PPP1R1B (Protein phosphatase 1 regulatory subunit 1B), Homo sapiens [Q9UD71]

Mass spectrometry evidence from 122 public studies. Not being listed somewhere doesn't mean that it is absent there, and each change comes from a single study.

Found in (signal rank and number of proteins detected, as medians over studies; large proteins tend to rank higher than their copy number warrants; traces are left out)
• high-grade glioma	rank 430 of 4600 (1 study)
• substantia nigra	rank 430 of 3200 (4 studies, 170 to 900)
• jejunal enteroids	rank 690 of 6700 (1 study)
• SKOV3-IP1 cells	rank 700 of 6300 (1 study)
• SK-OV-3 cells	rank 550 of 3400 (6 studies, 190 to 3300)
• visceral adipose tissue	rank 390 of 1600 (1 study)
• prostate cancer organoids	rank 1100 of 7100 (1 study)
• colon organoids	rank 900 of 4800 (2 studies, 650 to 1200)
• motor cortex	rank 740 of 3000 (1 study)
• MKN cells	rank 640 of 2200 (1 study)
• entorhinal cortex	rank 1100 of 4800 (1 study)
• colon goblet cells	rank 1300 of 6800 (1 study)
• jejunal mucosa	rank 1300 of 6400 (1 study)
• pancreas	rank 1400 of 6200 (3 studies, 600 to 2500)
• transplanted colon organoids	rank 1300 of 4700 (1 study)
• hippocampus	rank 1200 of 4200 (3 studies, 870 to 1900)
• esophagus	rank 1200 of 3400 (1 study)
• enteroids	rank 1600 of 6300 (1 study)
• LS180 cells	rank 2200 of 11000 (1 study)
• colorectal tumor	rank 1600 of 6100 (3 studies, 1200 to 3600)
• sweat	rank 640 of 940 (1 study)
• prefrontal cortex	rank 860 of 1600 (1 study)
• exocrine pancreas	rank 1700 of 5800 (2 studies, 780 to 2500)
• pancreatic islets	rank 1600 of 5200 (2 studies, 1200 to 2000)
• KM12 cells	rank 1800 of 6700 (1 study)
• colorectal adenoma	rank 1600 of 5200 (2 studies, 640 to 2600)
• LS174T cells	rank 1600 of 4700 (2 studies, 1100 to 2100)
• CA1 region of hippocampus	rank 1700 of 5300 (1 study)
• perirhinal cortex	rank 1600 of 4900 (1 study)
• premotor cortex	rank 1400 of 3700 (1 study)
• NCM460 cells	rank 870 of 1300 (1 study)
• AsPC-1 cells	rank 1500 of 4000 (3 studies, 1400 to 4700)
• brain	rank 1600 of 4500 (2 studies, 1100 to 2100)
• white matter	rank 1800 of 5200 (2 studies, 700 to 2800)
• SW1463 cells	rank 2300 of 8600 (1 study)
• cortical organoids	rank 2000 of 6100 (1 study)
• glioblastoma tumor	rank 1500 of 3100 (1 study)
• intestine	rank 1300 of 2400 (2 studies, 810 to 1800)
• colon mucosa	rank 1500 of 3300 (3 studies, 920 to 1700)
• subcutaneous adipose tissue	rank 1700 of 3900 (3 studies, 350 to 2100)
• patient-derived tumoroids	rank 2300 of 6600 (1 study)
• frontal cortex	rank 1800 of 3900 (4 studies, 1500 to 2200)
• cultured adipocytes	rank 2300 of 6000 (1 study)
• cerebellum	rank 1800 of 3500 (4 studies, 1300 to 2100)
• olfactory bulb	rank 1600 of 2700 (1 study)
• colon	rank 2100 of 4400 (6 studies, 1200 to 2900)
• prostate cancer cells	rank 3000 of 9600 (1 study)
• jejunal enterocytes	rank 2500 of 6200 (1 study)
• diffuse intrinsic pontine glioma cells	rank 2000 of 3800 (1 study)
• cerebral organoids	rank 2800 of 6900 (2 studies, 960 to 4600)
• gastric cancer cell lines	rank 2900 of 7500 (1 study)
• intestinal epithelial cell monolayers	rank 2600 of 5500 (1 study)
• temporal lobe	rank 2200 of 3800 (1 study)
• cerebral cortex	rank 2700 of 5500 (5 studies, 1500 to 3600)
• ileum	rank 2200 of 3500 (1 study)
• GP2d cells	rank 3000 of 6200 (1 study)
• lung tumor	rank 3200 of 6800 (2 studies, 2000 to 4500)
• Ishikawa cells	rank 2900 of 5400 (2 studies, 1700 to 4200)
• lung	rank 3400 of 6700 (2 studies, 1300 to 5500)
• ovarian tumor	rank 3500 of 7300 (3 studies, 1700 to 4400)
• colorectal cancer organoids	rank 3300 of 6200 (3 studies, 1200 to 4100)
• TT cells	rank 3800 of 8100 (1 study)
• exocrine pancreas parenchyma	rank 3300 of 5900 (1 study)
• glioblastoma	rank 3500 of 6400 (3 studies, 1400 to 4300)
• KM12SM cells	rank 3700 of 6700 (1 study)
• stem cell-derived cerebral organoids	rank 3600 of 5600 (1 study)
• COR-L24 cells	rank 4600 of 8500 (1 study)
• breast tumor	rank 4100 of 6700 (1 study)
• intestinal organoid monolayers (Homo sapiens with microbial community)	rank 4000 of 6300 (1 study)
• liver metastasis	rank 4400 of 7000 (1 study)
• KM12C cells	rank 4400 of 6800 (1 study)
• SW480 cells	rank 4800 of 7900 (1 study)
• MIA PaCa-2 cells	rank 5900 of 8600 (1 study)
• Merkel cell carcinoma xenograft tumor (Homo sapiens with Mus musculus)	rank 6600 of 11000 (1 study)
• SK-MEL-28 cells	rank 7000 of 11000 (1 study)
• MDA-MB-468 cells	rank 7400 of 11000 (1 study)

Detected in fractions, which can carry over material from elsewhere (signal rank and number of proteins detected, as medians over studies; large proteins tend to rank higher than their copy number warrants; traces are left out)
• caudate nucleus, extracellular vesicles	rank 52 of 840 (1 study)
• substantia nigra pars compacta, neuromelanin granules	rank 210 of 1200 (1 study)
• prefrontal cortex, extracellular vesicles	rank 220 of 820 (1 study)
• hippocampus, lysis buffer extract	rank 520 of 4300 (1 study)
• substantia nigra, neuromelanin granules	rank 420 of 1800 (1 study)
• hippocampus, RIPA buffer extract	rank 1100 of 4200 (1 study)

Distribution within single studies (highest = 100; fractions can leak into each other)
• stomach cancer cell lines 100, large intestine cancer cell lines 30, thyroid cancer cells 10, pleura cancer cell lines 6, down to central nervous system cancer cell lines 2
• HCC1569 cells 100, BT-549 cells 13, HCC1937 cells 10, HCC1954 cells 10, down to LCC2 cells 9
• HCC1599 cells 100, HCC2157 cells 80, HCC1937 cells 29, BT-549 cells 28, down to MDA-MB-231 cells 23
• MKN cells 100
• adipocytes 100, white adipose tissue 97

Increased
• 10-week cortical organoids differentiated from human induced pluripotent stem cells vs human induced pluripotent stem cells (UCLiOO017-A-1 line) | cortical organoids (IDMA medium) vs undifferentiated iPSCs | 4.7x (n=3)
• human induced pluripotent stem cells 201B7 vs human dermal fibroblasts HDF1388 in culture | iPSC 201B7 vs parental dermal fibroblasts | quantified only in iPSC (n=3)
• human PANC-1 pancreatic cancer cells | RMC-7977 (24 h) vs DMSO | 2x (n=3)
• human PANC-1 pancreatic cancer cells | RMC-7977 (168 h) vs DMSO | 5.3x (n=3)
• patient-derived organoids from metastatic prostate cancer (line B110L) | olaparib plus abiraterone (24 h) vs untreated | 1.5x (n=2)
• human ReNcell neural stem cells differentiated into neurons | day 3 vs day 0 of neuronal induction, 2D culture | 8.9x (n=2)
• human ReNcell neural stem cells differentiated into neurons | day 8 vs day 0 of neuronal induction, 2D culture | 31x (n=2)
• human ReNcell neural stem cells differentiated into neurons | day 18 vs day 0 of neuronal induction, 2D culture | 22x (n=2)
• human ReNcell neural stem cells differentiated into neurons | day 3 vs day 0 of neuronal induction, 3D culture | 4.8x (n=2); this study has 2 more such comparisons

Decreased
• human Calu-3 lung adenocarcinoma cells | alpha variant SARS-CoV-2 (3 days) vs not infected | 1.5x (n=3)
• human Calu-3 lung adenocarcinoma cells | alpha variant SARS-CoV-2 (7 days) vs not infected | 1.5x (n=3)
• colorectal carcinoma tissue vs colorectal adenoma tissue | colorectal cancer vs adenoma | 2x (n=30)
• esophageal biopsies from humans | Barrett's esophagus vs normal esophagus | 4.3x (n=5)
• human iPSC-derived cells carrying doxycycline-inducible NGN2, cultured feeder-free | day 14 of neuronal induction vs undifferentiated iPSCs | quantified only in iPSC (n=3)
• human jejunal enteroids derived from adult stem cells | apical-out suspension culture vs Matrigel culture, both in differentiation medium for 6 days | 4.5x (n=4)
• early-stage non-small cell lung cancer tumours | large cell carcinoma vs adenocarcinoma | 1.4x (n=22)
• formalin-fixed paraffin-embedded pancreas tissue from people | pancreatoblastoma vs normal | 2.8x (n=9)
• formalin-fixed paraffin-embedded pancreas tissue from people | pancreatic ductal adenocarcinoma vs normal | 2.9x (n=9)
• in vitro differentiated human SGBS adipocytes | 10 µM TCBPA vs DMSO (4 days) | 2.1x (n=4)
• in vitro differentiated human SGBS adipocytes | 10 µM TBBPA vs DMSO (8 days) | 3.7x (n=4)
• in vitro differentiated human SGBS adipocytes | 10 µM TCBPA vs DMSO (8 days) | 3.2x (n=4)
• full-thickness skin biopsies from leg wounds of healthy older adults | 2 days after wounding vs 1 day after wounding | 3.2x (n=14)
• full-thickness skin biopsies from leg wounds of healthy older adults | 7 days after wounding vs 1 day after wounding | 4.3x (n=14)
• human SKOV3-IP1 ovarian cancer cells | 500 nM decitabine vs untreated | 2.4x (n=3)
• human pluripotent stem cells differentiating into cerebral organoids | 4 days vs 0 min of differentiation | 1.8x (n=4)
• human pluripotent stem cells differentiating into cerebral organoids | 8 days vs 0 min of differentiation | 1.8x (n=4)
• human SW620 colorectal adenocarcinoma cells vs human SW480 colorectal adenocarcinoma cells | SW620 vs SW480 cells | 2.3x (n=3)
• visceral abdominal adipose tissue of adults | severe obesity vs non-obese controls | 2x (n=16)

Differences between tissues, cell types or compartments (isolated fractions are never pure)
• Homo sapiens | primary adipocytes vs stromal vascular fraction | quantified only in Primary adipocytes (n=7)
• Homo sapiens | ductal organoids vs exocrine tissue | 3.7x lower (n=2)
• Homo sapiens | islets vs exocrine tissue, non-pregnant | 2.7x lower (n=6)
• Homo sapiens | whole adipose tissue vs stromal vascular fraction | quantified only in Adipose tissue (n=7)

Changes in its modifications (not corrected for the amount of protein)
• S102 phosphorylation (Q9UD71): differentiated human SGBS adipocytes at day 12 | 2 µM rosiglitazone vs solvent control | 47x higher (n=4)
• S102 phosphorylation (Q9UD71): differentiated human SGBS adipocytes at day 12 vs human SGBS preadipocytes | differentiated adipocytes (solvent) vs preadipocytes | quantified only in solvent (n=4)
• S102 phosphorylation (Q9UD71): human pluripotent stem cells differentiating into cerebral organoids | 4 days vs 0 min of differentiation | 2x lower (n=4)
• S102 phosphorylation (Q9UD71): human pluripotent stem cells differentiating into cerebral organoids | 8 days vs 0 min of differentiation | 2.4x lower (n=4)
• S42 phosphorylation (Q9UD71): differentiated human SGBS adipocytes at day 12 | 2 µM rosiglitazone vs solvent control | 11x higher (n=4)
• S42 phosphorylation (Q9UD71): differentiated human SGBS adipocytes at day 12 vs human SGBS preadipocytes | differentiated adipocytes (solvent) vs preadipocytes | quantified only in solvent (n=4)
• S45 phosphorylation (Q9UD71): differentiated human SGBS adipocytes at day 12 | 2 µM rosiglitazone vs solvent control | 10x higher (n=4)
• S46 phosphorylation (Q9UD71): differentiated human SGBS adipocytes at day 12 | 2 µM rosiglitazone vs solvent control | 8.4x higher (n=4)
• S46 phosphorylation (Q9UD71): human pluripotent stem cells differentiating into cerebral organoids | 4 days vs 0 min of differentiation | 2x lower (n=4)
• S46 phosphorylation (Q9UD71): human pluripotent stem cells differentiating into cerebral organoids | 8 days vs 0 min of differentiation | 1.9x lower (n=4)